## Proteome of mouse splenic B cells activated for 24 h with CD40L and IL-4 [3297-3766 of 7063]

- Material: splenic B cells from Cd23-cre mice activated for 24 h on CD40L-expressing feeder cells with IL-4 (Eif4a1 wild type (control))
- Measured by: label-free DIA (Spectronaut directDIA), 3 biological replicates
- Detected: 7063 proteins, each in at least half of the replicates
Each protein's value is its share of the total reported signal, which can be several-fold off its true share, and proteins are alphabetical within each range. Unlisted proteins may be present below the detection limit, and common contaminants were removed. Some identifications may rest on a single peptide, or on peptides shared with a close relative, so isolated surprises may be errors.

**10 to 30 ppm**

| symbol | protein |
| --- | --- |
| Abcd1 | ATP-binding cassette sub-family D member 1 |
| Acp6 | Lysophosphatidic acid phosphatase type 6 |
| Adam10 | Disintegrin and metalloproteinase domain-containing protein 10 |
| Adap1 | ArfGAP with dual PH domains 1 |
| Akt2 | RAC-beta serine/threonine-protein kinase |
| Alg2 | Alpha-1,3/1,6-mannosyltransferase ALG2 |
| Alkbh6 | Probable RNA/DNA demethylase ALKBH6 |
| Ap1s3 | AP-1 complex subunit sigma-3 |
| Arb2a | Cotranscriptional regulator ARB2A |
| Arid2 | AT-rich interactive domain-containing protein 2 |
| Arl3 | ADP-ribosylation factor-like protein 3 |
| Asf1b | Histone chaperone ASF1B |
| Asrgl1 | Isoaspartyl peptidase/L-asparaginase |
| Atad5 | ATPase family AAA domain-containing protein 5 |
| Atg2b | Autophagy-related protein 2 homolog B |
| Atg4b | Cysteine protease ATG4B |
| Atp2b1 | Plasma membrane calcium-transporting ATPase 1 |
| Atp6v0a1 | V-type proton ATPase 116 kDa subunit a 1 |
| Atr | Serine/threonine-protein kinase ATR |
| Atxn2 | Ataxin-2 |
| Auh | Methylglutaconyl-CoA hydratase, mitochondrial |
| Baz2a | Bromodomain adjacent to zinc finger domain protein 2A |
| Becn1 | Beclin-1 |
| Bicd2 | Protein bicaudal D homolog 2 |
| Blk | Tyrosine-protein kinase Blk |
| Braf | Serine/threonine-protein kinase B-raf |
| Btla | B- and T-lymphocyte attenuator |
| C1d | Nuclear nucleic acid-binding protein C1D |
| Capn7 | Calpain-7 |
| Carnmt1 | Carnosine N-methyltransferase |
| Ccdc174 | Coiled-coil domain-containing protein 174 |
| Ccdc43 | Coiled-coil domain-containing protein 43 |
| Ccdc6 | Coiled-coil domain-containing protein 6 |
| Cd38 | ADP-ribosyl cyclase/cyclic ADP-ribose hydrolase 1 |
| Cd84 | SLAM family member 5 |
| Cdk12 | Cyclin-dependent kinase 12 |
| Cdt1 | DNA replication factor Cdt1 |
| Cenpc | Centromere protein C |
| Cep43 | Centrosomal protein 43 |
| Cep55 | Centrosomal protein of 55 kDa |
| Cfap20 | Cilia- and flagella-associated protein 20 |
| Chm | Rab proteins geranylgeranyltransferase component A 1 |
| Chmp3 | Charged multivesicular body protein 3 |
| Chmp7 | Charged multivesicular body protein 7 |
| Chp1 | Calcineurin B homologous protein 1 |
| Chrac1 | Chromatin accessibility complex protein 1 |
| Clk3 | Dual specificity protein kinase CLK3 |
| Clpb | Mitochondrial disaggregase |
| Cntrl | Centriolin |
| Coa7 | Cytochrome c oxidase assembly factor 7 |
| Cog2 | Conserved oligomeric Golgi complex subunit 2 |
| Commd5 | COMM domain-containing protein 5 |
| Cops7b | COP9 signalosome complex subunit 7b |
| Cox7a2 | Cytochrome c oxidase subunit 7A2, mitochondrial |
| Cox7c | Cytochrome c oxidase subunit 7C, mitochondrial |
| Cr2 | Complement receptor type 2 |
| Creld2 | Protein disulfide isomerase Creld2 |
| Crk | Adapter molecule crk |
| Cryzl1 | Quinone oxidoreductase-like protein 1 |
| Ctc1 | CST complex subunit CTC1 |
| Custos | Protein CUSTOS |
| Cwf19l2 | CWF19-like protein 2 |
| Cyb5a | Cytochrome b5 |
| Cyld | Ubiquitin carboxyl-terminal hydrolase CYLD |
| Dars2 | Aspartate--tRNA ligase, mitochondrial |
| Dck | Deoxycytidine kinase |
| Dda1 | DET1- and DDB1-associated protein 1 |
| Dhps | Deoxyhypusine synthase |
| Dhx35 | DEAH (Asp-Glu-Ala-His) box polypeptide 35 |
| Dicer1 | Endoribonuclease Dicer |
| Dmxl1 | DmX-like protein 1 |
| Dok3 | Docking protein 3 |
| Dph5 | Diphthine methyl ester synthase |
| Dynlrb1 | Dynein light chain roadblock-type 1 |
| Ecsit | Evolutionarily conserved signaling intermediate in Toll pathway, mitochondrial |
| Ehmt1 | Histone-lysine N-methyltransferase EHMT1 |
| Eif1ad | Probable RNA-binding protein EIF1AD |
| Elk4 | ETS domain-containing protein Elk-4 |
| Emc8 | ER membrane protein complex subunit 8 |
| Ercc2 | General transcription and DNA repair factor IIH helicase subunit XPD |
| Exoc1 | Exocyst complex component 1 |
| Exoc5 | Exocyst complex component 5 |
| Exoc7 | Exocyst complex component 7 |
| Exoc8 | Exocyst complex component 8 |
| Fadd | FAS-associated death domain protein |
| Faim | Fas apoptotic inhibitory molecule 1 |
| Fam118b | Protein FAM118B |
| Fam76b | Protein FAM76B |
| Fanci | Fanconi anemia group I protein homolog |
| Fbxo22 | F-box only protein 22 |
| Gaa | Lysosomal alpha-glucosidase |
| Gabpb2 | GA-binding protein subunit beta-2 |
| Gadd45gip1 | Large ribosomal subunit protein mL64 |
| Galnt1 | Polypeptide N-acetylgalactosaminyltransferase 1 |
| Ganc | Neutral alpha-glucosidase C |
| Gbp6 | Guanylate-binding protein 6 |
| Gcc2 | GRIP and coiled-coil domain-containing protein 2 |
| Gk | Glycerol kinase |
| Gle1 | mRNA export factor GLE1 |
| Gna13 | Guanine nucleotide-binding protein subunit alpha-13 |
| Golt1b | Vesicle transport protein GOT1B |
| Gpalpp1 | GPALPP motifs-containing protein 1 |
| Gpatch8 | G patch domain-containing protein 8 |
| Gpcpd1 | Glycerophosphocholine phosphodiesterase GPCPD1 |
| Gpx4 | Phospholipid hydroperoxide glutathione peroxidase GPX4 |
| Gtf3c2 | General transcription factor 3C polypeptide 2 |
| Haus6 | HAUS augmin-like complex, subunit 6 |
| Hbs1l | HBS1-like protein |
| Hddc2 | 5'-deoxynucleotidase HDDC2 |
| Hsd17b8 | (3R)-3-hydroxyacyl-CoA dehydrogenase |
| Hspa1l | Heat shock 70 kDa protein 1-like |
| Icam2 | Intercellular adhesion molecule 2 |
| Igf2r | Cation-independent mannose-6-phosphate receptor |
| Ilvbl | 2-hydroxyacyl-CoA lyase 2 |
| Ints12 | Integrator complex subunit 12 |
| Ints14 | Integrator complex subunit 14 |
| Ipo8 | Importin-8 |
| Irf2bp1 | Interferon regulatory factor 2-binding protein 1 |
| Irf8 | Interferon regulatory factor 8 |
| Itch | E3 ubiquitin-protein ligase Itchy |
| Junb | Transcription factor JunB |
| Kdm1b | Lysine-specific histone demethylase 1B |
| Kdm2b | Lysine-specific demethylase 2B |
| Keap1 | Kelch-like ECH-associated protein 1 |
| Khnyn | Protein KHNYN |
| Kif13b | Kinesin family member 13B |
| Kif20b | Kinesin-like protein KIF20B |
| Kntc1 | Kinetochore-associated protein 1 |
| Kpna6 | Importin subunit alpha-7 |
| Kyat3 | Kynurenine--oxoglutarate transaminase 3 |
| Lamtor2 | Ragulator complex protein LAMTOR2 |
| Lgals9 | Galectin-9 |
| Lsm5 | U6 snRNA-associated Sm-like protein LSm5 |
| Lztfl1 | Leucine zipper transcription factor-like protein 1 |
| Man2c1 | Alpha-mannosidase 2C1 |
| Map4k2 | Mitogen-activated protein kinase kinase kinase kinase 2 |
| Marf1 | Meiosis regulator and mRNA stability factor 1 |
| Med12 | Mediator of RNA polymerase II transcription subunit 12 |
| Med14 | Mediator of RNA polymerase II transcription subunit 14 |
| Med15 | Mediator of RNA polymerase II transcription subunit 15 |
| Mef2d | Myocyte-specific enhancer factor 2D |
| Mfn2 | Mitofusin-2 |
| Mien1 | Migration and invasion enhancer 1 |
| Mif4gd | MIF4G domain-containing protein |
| Mipep | Mitochondrial intermediate peptidase |
| Mnat1 | CDK-activating kinase assembly factor MAT1 |
| Morc2a | ATPase MORC2A |
| Mov10 | Putative helicase MOV-10 |
| Mrpl10 | Large ribosomal subunit protein uL10m |
| Mrpl14 | Large ribosomal subunit protein uL14m |
| Mrpl38 | Large ribosomal subunit protein mL38 |
| Mrpl41 | Large ribosomal subunit protein mL41 |
| Mrpl58 | Large ribosomal subunit protein mL62 |
| Mrps10 | Small ribosomal subunit protein uS10m |
| Mrps6 | Small ribosomal subunit protein bS6m |
| Mtatp8 | ATP synthase F(0) complex subunit 8 |
| Mtch1 | Mitochondrial carrier homolog 1 |
| Mtif2 | Translation initiation factor IF-2, mitochondrial |
| Mtmr14 | Phosphatidylinositol-3,5-bisphosphate 3-phosphatase MTMR14 |
| Mtnd1 | NADH-ubiquinone oxidoreductase chain 1 |
| Mtnd4 | NADH-ubiquinone oxidoreductase chain 4 |
| Naa30 | N-alpha-acetyltransferase 30 |
| Nme3 | Nucleoside diphosphate kinase 3 |
| Nsmce4a | Non-structural maintenance of chromosomes element 4 |
| Nudt2 | Bis(5'-nucleosyl)-tetraphosphatase [asymmetrical] |
| Otud5 | OTU domain-containing protein 5 |
| Otud7b | OTU domain-containing protein 7B |
| Pag1 | Phosphoprotein associated with glycosphingolipid-enriched microdomains 1 |
| Paip1 | Polyadenylate-binding protein-interacting protein 1 |
| Pank4 | 4'-phosphopantetheine phosphatase |
| Pcyox1 | Prenylcysteine oxidase 1 |
| Pex16 | Peroxisomal membrane protein PEX16 |
| Phc2 | Polyhomeotic-like protein 2 |
| Pi4kb | Phosphatidylinositol 4-kinase beta |
| Pinx1 | PIN2/TERF1-interacting telomerase inhibitor 1 |
| Pip4k2b | Phosphatidylinositol 5-phosphate 4-kinase type-2 beta |
| Pkn2 | Serine/threonine-protein kinase N2 |
| Plcl2 | Inactive phospholipase C-like protein 2 |
| Pnpo | Pyridoxine-5'-phosphate oxidase |
| Pole2 | DNA polymerase epsilon subunit 2 |
| Polr2i | DNA-directed RNA polymerase II subunit RPB9 |
| Polr3c | DNA-directed RNA polymerase III subunit RPC3 |
| Ppef2 | Serine/threonine-protein phosphatase with EF-hands 2 |
| Ppip5k2 | Inositol hexakisphosphate and diphosphoinositol-pentakisphosphate kinase 2 |
| Ppm1f | Protein phosphatase 1F |
| Ppp3cb | Serine/threonine-protein phosphatase 2B catalytic subunit beta isoform |
| Prrc2b | Protein PRRC2B |
| Prune1 | Exopolyphosphatase PRUNE1 |
| Psd4 | PH and SEC7 domain-containing protein 4 |
| Ptgr3 | Prostaglandin reductase-3 |
| Ptk2 | Focal adhesion kinase 1 |
| Pts | 6-pyruvoyl tetrahydrobiopterin synthase |
| Pusl1 | tRNA pseudouridine synthase-like 1 |
| Q6PIU9 | Uncharacterized protein FLJ45252 homolog |
| Rabep1 | Rab GTPase-binding effector protein 1 |
| Ranbp10 | Ran-binding protein 10 |
| Rbl1 | Retinoblastoma-like protein 1 |
| Rbm12b2 | RNA-binding protein 12B-B |
| Rbm33 | RNA-binding protein 33 |
| Rbm45 | RNA-binding protein 45 |
| Rbpj | Recombining binding protein suppressor of hairless |
| Rhot1 | Mitochondrial Rho GTPase 1 |
| Rhot2 | Mitochondrial Rho GTPase 2 |
| Rilpl2 | RILP-like protein 2 |
| Ring1 | E3 ubiquitin-protein ligase RING1 |
| Rnf31 | E3 ubiquitin-protein ligase RNF31 |
| Rpe | Ribulose-phosphate 3-epimerase |
| Rpp25l | Ribonuclease P protein subunit p25-like protein |
| Rsbn1l | Round spermatid basic protein 1-like |
| Rtf2 | Replication termination factor 2 |
| Rtn3 | Reticulon-3 |
| Rubcn | Run domain Beclin-1-interacting and cysteine-rich domain-containing protein |
| Rwdd4 | RWD domain-containing protein 4 |
| Rxrb | Retinoic acid receptor RXR-beta |
| S100a13 | Protein S100-A13 |
| Sars2 | Serine--tRNA ligase, mitochondrial |
| Scamp2 | Secretory carrier-associated membrane protein 2 |
| Scyl3 | Protein-associating with the carboxyl-terminal domain of ezrin |
| Sdcbp | Syntenin-1 |
| Sde2 | Splicing regulator SDE2 |
| Selenof | Selenoprotein F |
| Setdb1 | Histone-lysine N-methyltransferase SETDB1 |
| Shq1 | Protein SHQ1 homolog |
| Sirt2 | NAD-dependent protein deacetylase sirtuin-2 |
| Slc15a4 | Solute carrier family 15 member 4 |
| Slc25a10 | Mitochondrial dicarboxylate carrier |
| Slc25a17 | Peroxisomal membrane protein PMP34 |
| Slc29a1 | Equilibrative nucleoside transporter 1 |
| Slc7a6 | Y+L amino acid transporter 2 |
| Smad3 | Mothers against decapentaplegic homolog 3 |
| Smarca2 | SWI/SNF-related matrix-associated actin-dependent regulator of chromatin subfamily A member 2 |
| Smg6 | Telomerase-binding protein EST1A |
| Smg7 | Nonsense-mediated mRNA decay factor SMG7 |
| Snrnp27 | U4/U6.U5 small nuclear ribonucleoprotein 27 kDa protein |
| Snrpc | U1 small nuclear ribonucleoprotein C |
| Snx4 | Sorting nexin-4 |
| Sp2 | Transcription factor Sp2 |
| Spty2d1 | Protein SPT2 homolog |
| Srpk2 | SRSF protein kinase 2 |
| Stam2 | Signal transducing adapter molecule 2 |
| Stau1 | Double-stranded RNA-binding protein Staufen homolog 1 |
| Steep1 | STING ER exit protein |
| Stn1 | CST complex subunit STN1 |
| Strn3 | Striatin-3 |
| Sts | Steryl-sulfatase |
| Stx12 | Syntaxin-12 |
| Stx6 | Syntaxin-6 |
| Tacc1 | Transforming acidic coiled-coil-containing protein 1 |
| Taco1 | Translational activator of cytochrome c oxidase 1 |
| Taf6l | TAF6-like RNA polymerase II p300/CBP-associated factor-associated factor 65 kDa subunit 6L |
| Tarbp2 | RISC-loading complex subunit TARBP2 |
| Tbc1d10a | TBC1 domain family member 10A |
| Tbc1d17 | TBC1 domain family member 17 |
| Tbc1d5 | TBC1 domain family member 5 |
| Tcf25 | Ribosome quality control complex subunit TCF25 |
| Tdg | G/T mismatch-specific thymine DNA glycosylase |
| Tdp1 | Tyrosyl-DNA phosphodiesterase 1 |
| Tex30 | Testis-expressed protein 30 |
| Thoc7 | THO complex subunit 7 homolog |
| Tle3 | Transducin-like enhancer protein 3 |
| Tmed2 | Transmembrane emp24 domain-containing protein 2 |
| Tmed8 | Protein TMED8 |
| Tmem11 | Transmembrane protein 11, mitochondrial |
| Tmem126a | Transmembrane protein 126A |
| Tmem160 | Transmembrane protein 160 |
| Tmem165 | Putative divalent cation/proton antiporter TMEM165 |
| Tmem87a | Transmembrane protein 87A |
| Tmsb10 | Thymosin beta-10 |
| Tmx2 | Thioredoxin-related transmembrane protein 2 |
| Top3b | DNA topoisomerase 3-beta-1 |
| Tprg1l | Tumor protein p63-regulated gene 1-like protein |
| Trappc11 | Trafficking protein particle complex subunit 11 |
| Trappc2l | Trafficking protein particle complex subunit 2-like protein |
| Trex1 | Three-prime repair exonuclease 1 |
| Trim65 | E3 ubiquitin-protein ligase TRIM65 |
| Trip11 | Thyroid hormone receptor interactor 11 |
| Ttc39b | Tetratricopeptide repeat protein 39B |
| Ttc4 | Tetratricopeptide repeat protein 4 |
| Txnrd2 | Thioredoxin reductase 2, mitochondrial |
| Txnrd3 | Thioredoxin reductase 3 |
| Tyms | Thymidylate synthase |
| Uba5 | Ubiquitin-like modifier-activating enzyme 5 |
| Ube4a | Ubiquitin conjugation factor E4 A |
| Ubl7 | Ubiquitin-like protein 7 |
| Ubqln4 | Ubiquilin-4 |
| Ubr1 | E3 ubiquitin-protein ligase UBR1 |
| Uck1 | Uridine-cytidine kinase 1 |
| Uimc1 | BRCA1-A complex subunit RAP80 |
| Uprt | Uracil phosphoribosyltransferase homolog |
| Uri1 | Unconventional prefoldin RPB5 interactor |
| Usp16 | Ubiquitin carboxyl-terminal hydrolase 16 |
| Usp34 | Ubiquitin carboxyl-terminal hydrolase 34 |
| Uvrag | UV radiation resistance-associated protein |
| Vat1 | Synaptic vesicle membrane protein VAT-1 homolog |
| Vcpkmt | Protein N-lysine methyltransferase METTL21D |
| Vkorc1l1 | Vitamin K epoxide reductase complex subunit 1-like protein 1 |
| Vmp1 | Vacuole membrane protein 1 |
| Vrk2 | Serine/threonine-protein kinase VRK2 |
| Washc1 | WASH complex subunit 1 |
| Yju2 | Splicing factor YJU2 |
| Ythdc2 | 3'-5' RNA helicase YTHDC2 |
| Zc3h10 | Zinc finger CCCH domain-containing protein 10 |
| Zmiz1 | Zinc finger MIZ domain-containing protein 1 |
| Zmym2 | Zinc finger MYM-type protein 2 |
| Zmym4 | Zinc finger MYM-type protein 4 |
| Znf148 | Zinc finger protein 148 |
| Znf830 | Zinc finger protein 830 |

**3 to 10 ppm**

| gene name | description |
| --- | --- |
| Actr5 | Actin-related protein 5 |
| Adgre5 | Adhesion G protein-coupled receptor E5 |
| Adgrl1 | Adhesion G protein-coupled receptor L1 |
| Aftph | Aftiphilin |
| Ahcyl1 | S-adenosylhomocysteine hydrolase-like protein 1 |
| Ahsa2 | Activator of 90 kDa heat shock protein ATPase homolog 2 |
| Akr1b10 | Aldo-keto reductase family 1, member B10 (aldose reductase) |
| Amdhd2 | N-acetylglucosamine-6-phosphate deacetylase |
| Ap1s1 | AP-1 complex subunit sigma-1A |
| Arhgap15 | Rho GTPase-activating protein 15 |
| Arid3b | AT-rich interactive domain-containing protein 3B |
| Atg2a | Autophagy-related protein 2 homolog A |
| Atp5if1 | ATPase inhibitor, mitochondrial |
| Atp6ap1 | V-type proton ATPase subunit S1 |
| Atp6v1d | V-type proton ATPase subunit D |
| Avl9 | Late secretory pathway protein AVL9 homolog |
| Bloc1s4 | Biogenesis of lysosome-related organelles complex 1 subunit 4 |
| Bloc1s5 | Biogenesis of lysosome-related organelles complex 1 subunit 5 |
| Bola1 | BolA-like protein 1 |
| Brat1 | Integrator complex assembly factor BRAT1 |
| Cachd1 | VWFA and cache domain-containing protein 1 |
| Capn2 | Calpain-2 catalytic subunit |
| Cc2d1a | Coiled-coil and C2 domain-containing protein 1A |
| Ccm2 | Cerebral cavernous malformations protein 2 homolog |
| Ccnh | Cyclin-H |
| Ciz1 | CDKN1A-interacting zinc finger protein 1 |
| Clcc1 | Chloride channel CLIC-like protein 1 |
| Cmss1 | Protein CMSS1 |
| Cog3 | Conserved oligomeric Golgi complex subunit 3 |
| Cog4 | Conserved oligomeric Golgi complex subunit 4 |
| Coil | Coilin |
| Coq6 | Ubiquinone biosynthesis monooxygenase COQ6, mitochondrial |
| Cux1 | Homeobox protein cut-like 1 |
| Cwc25 | Pre-mRNA-splicing factor CWC25 homolog |
| Dcaf7 | DDB1- and CUL4-associated factor 7 |
| Ddx28 | Probable ATP-dependent RNA helicase DDX28 |
| Dennd10 | DENN domain-containing protein 10 |
| Dguok | Deoxyguanosine kinase, mitochondrial |
| Dhcr24 | Delta(24)-sterol reductase |
| Dhrs7 | Dehydrogenase/reductase SDR family member 7 |
| Dhx40 | Probable ATP-dependent RNA helicase DHX40 |
| Dtd1 | D-aminoacyl-tRNA deacylase 1 |
| Dyrk1a | Dual specificity tyrosine-phosphorylation-regulated kinase 1A |
| Eipr1 | EARP and GARP complex-interacting protein 1 |
| Engase | Cytosolic endo-beta-N-acetylglucosaminidase |
| Ep300 | Histone acetyltransferase p300 |
| Epg5 | Ectopic P granules protein 5 homolog |
| Eri1 | 3'-5' exoribonuclease 1 |
| Ess2 | Splicing factor ESS-2 homolog |
| Ethe1 | Persulfide dioxygenase ETHE1, mitochondrial |
| Fam133b | Protein FAM133B |
| Fcgr2 | Low affinity immunoglobulin gamma Fc region receptor II |
| Fhl3 | Four and a half LIM domains protein 3 |
| Foxp4 | Forkhead box protein P4 |
| Gbe1 | 1,4-alpha-glucan-branching enzyme |
| Gigyf1 | GRB10-interacting GYF protein 1 |
| Gimap5 | GTPase IMAP family member 5 |
| Gins4 | DNA replication complex GINS protein SLD5 |
| Gng5 | Guanine nucleotide-binding protein G(I)/G(S)/G(O) subunit gamma-5 |
| Gns | N-acetylglucosamine-6-sulfatase |
| Gpn1 | GPN-loop GTPase 1 |
| Gstm1 | Glutathione S-transferase Mu 1 |
| Gtf2h4 | General transcription factor IIH subunit 4 |
| Gusb | Beta-glucuronidase |
| Haus5 | HAUS augmin-like complex subunit 5 |
| Hcfc2 | Host cell factor 2 |
| Hdhd5 | Haloacid dehalogenase-like hydrolase domain-containing 5 |
| Heatr6 | HEAT repeat-containing protein 6 |
| Hivep1 | Zinc finger protein 40 |
| Ifrd1 | Interferon-related developmental regulator 1 |
| Ikbkg | NF-kappa-B essential modulator |
| Il2rg | Cytokine receptor common subunit gamma |
| Kdm5a | Lysine-specific demethylase 5A |
| Kifc1 | Kinesin-like protein KIFC1 |
| Knop1 | Lysine-rich nucleolar protein 1 |
| Lage3 | EKC/KEOPS complex subunit Lage3 |
| Lamtor4 | Ragulator complex protein LAMTOR4 |
| Lipe | Hormone-sensitive lipase |
| Maea | E3 ubiquitin-protein transferase MAEA |
| Map1lc3b | Microtubule-associated protein 1 light chain 3 beta |
| Mapre2 | Microtubule-associated protein RP/EB family member 2 |
| Mboat7 | Membrane-bound acylglycerophosphatidylinositol O-acyltransferase MBOAT7 |
| Mccc2 | Methylcrotonoyl-CoA carboxylase beta chain, mitochondrial |
| Mcrip1 | Mapk-regulated corepressor-interacting protein 1 |
| Med27 | Mediator of RNA polymerase II transcription subunit 27 |
| Micos13 | MICOS complex subunit MIC13 |
| Mier1 | Mesoderm induction early response protein 1 |
| Mix23 | Protein MIX23 |
| Mmut | Methylmalonyl-CoA mutase, mitochondrial |
| Mreg | Melanoregulin |
| Mrgbp | MRG/MORF4L-binding protein |
| Mrpl18 | Large ribosomal subunit protein uL18m |
| Mrpl20 | Large ribosomal subunit protein bL20m |
| Mrpl50 | Large ribosomal subunit protein mL50 |
| Myof | Myoferlin |
| Naxd | ATP-dependent (S)-NAD(P)H-hydrate dehydratase |
| Ndufaf1 | Complex I intermediate-associated protein 30, mitochondrial |
| Nedd1 | Protein NEDD1 |
| Nepro | Nucleolus and neural progenitor protein |
| Nipsnap1 | Protein NipSnap homolog 1 |
| Nktr | NK-tumor recognition protein |
| Nr2c2ap | Nuclear receptor 2C2-associated protein |
| Nsd3 | Histone-lysine N-methyltransferase NSD3 |
| Nsmaf | Protein FAN |
| Nufip1 | FMR1-interacting protein NUFIP1 |
| Orc4 | Origin recognition complex subunit 4 |
| P01638 | Ig kappa chain V-V region L6 |
| Pdzd8 | PDZ domain-containing protein 8 |
| Phrf1 | PHD and RING finger domain-containing protein 1 |
| Pias4 | E3 SUMO-protein ligase PIAS4 |
| Pik3cg | Phosphatidylinositol 4,5-bisphosphate 3-kinase catalytic subunit gamma isoform |
| Plekhf2 | Pleckstrin homology domain-containing family F member 2 |
| Pms1 | PMS1 homolog 1, mismatch repair system component |
| Poglut1 | Protein O-glucosyltransferase 1 |
| Ppp2r5e | Serine/threonine-protein phosphatase 2A 56 kDa regulatory subunit epsilon isoform |
| Praf2 | PRA1 family protein 2 |
| Prkaca | cAMP-dependent protein kinase catalytic subunit alpha |
| Psap | Prosaposin |
| Ptcd2 | Pentatricopeptide repeat-containing protein 2, mitochondrial |
| Ptrhd1 | Putative peptidyl-tRNA hydrolase PTRHD1 |
| Q3U6N9 | UPF0488 protein C8orf33 homolog |
| Q9CRC3 | UPF0235 protein C15orf40 homolog |
| Rabl6 | Rab-like protein 6 |
| Rasgrp2 | RAS guanyl-releasing protein 2 |
| Ripor2 | Rho family-interacting cell polarization regulator 2 |
| Rp2 | Protein XRP2 |
| Rundc1 | RUN domain-containing protein 1 |
| Runx1 | Runt-related transcription factor 1 |
| Sco2 | Protein SCO2 homolog, mitochondrial |
| Scpep1 | Retinoid-inducible serine carboxypeptidase |
| Sdc4 | Syndecan-4 |
| Sdhc | Succinate dehydrogenase cytochrome b560 subunit, mitochondrial |
| Senp1 | Sentrin-specific protease 1 |
| Serpinh1 | Serpin H1 |
| Sh3glb2 | Endophilin-B2 |
| Shc1 | SHC-transforming protein 1 |
| Sirt7 | NAD-dependent protein deacetylase sirtuin-7 |
| Slain2 | SLAIN motif-containing protein 2 |
| Slc2a1 | Solute carrier family 2, facilitated glucose transporter member 1 |
| Slc44a2 | Choline transporter-like protein 2 |
| Snf8 | Vacuolar-sorting protein SNF8 |
| Snx30 | Sorting nexin-30 |
| Sp1 | Transcription factor Sp1 |
| Sra1 | Steroid receptor RNA activator 1 |
| Tbcel | Tubulin-specific chaperone cofactor E-like protein |
| Tbl2 | Transducin beta-like protein 2 |
| Tdp2 | Tyrosyl-DNA phosphodiesterase 2 |
| Tfdp1 | Transcription factor Dp-1 |
| Tor1b | Torsin-1B |
| Tprkb | EKC/KEOPS complex subunit Tprkb |
| Tspo | Translocator protein |
| Ttc5 | Tetratricopeptide repeat protein 5 |
| Txnl4a | Thioredoxin-like protein 4A |
| Ube2a | Ubiquitin-conjugating enzyme E2 A |
| Ube2h | Ubiquitin-conjugating enzyme E2 H |
| Ube2q2 | Ubiquitin-conjugating enzyme E2 Q2 |
| Ubr7 | Putative E3 ubiquitin-protein ligase UBR7 |
| Ufc1 | Ubiquitin-fold modifier-conjugating enzyme 1 |
| Unc13d | Protein unc-13 homolog D |
| Usp48 | Ubiquitin carboxyl-terminal hydrolase 48 |
| Wdr73 | Integrator complex assembly factor WDR73 |
| Zwilch | Protein zwilch homolog |
| Zzef1 | Zinc finger ZZ-type and EF-hand domain-containing protein 1 |